## PF3D7_1033700 (Bromodomain protein 1), Plasmodium falciparum

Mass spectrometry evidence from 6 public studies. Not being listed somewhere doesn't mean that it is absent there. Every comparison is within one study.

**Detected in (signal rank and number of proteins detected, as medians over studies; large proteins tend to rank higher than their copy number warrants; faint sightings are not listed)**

* cultured cells (Plasmodium falciparum with Homo sapiens)	#280 of 2500 (1 study)
* asexual blood stage (Plasmodium falciparum with Homo sapiens)	#620 of 5900 (1 study)
* gametocytes	#680 of 4300 (1 study)
* cultured cells	#730 of 3800 (2 studies, 630 to 820)
* stage V gametocytes	#1500 of 2300 (1 study)

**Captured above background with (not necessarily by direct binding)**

* GFP-trap pull-downs from nuclear extract of mixed-stage asexual Plasmodium falciparum 3D7 parasites; PHD2-GFP pull-down vs control beads: 2.4-fold (n=4)
* GFP-trap pull-downs from nuclear extract of mixed-stage asexual Plasmodium falciparum 3D7 parasites; BDP1-GFP pull-down vs control beads: 290-fold (n=4)
* GFP-trap pull-downs from nuclear extract of mixed-stage asexual Plasmodium falciparum 3D7 parasites; TAF1/BDP5-GFP pull-down vs control beads: 4.2-fold (n=4)
* GFP-trap pull-downs from nuclear extract of mixed-stage asexual Plasmodium falciparum 3D7 parasites; PF3D7_0306100-GFP pull-down vs control beads: 14-fold (n=4); this study has 6 more such comparisons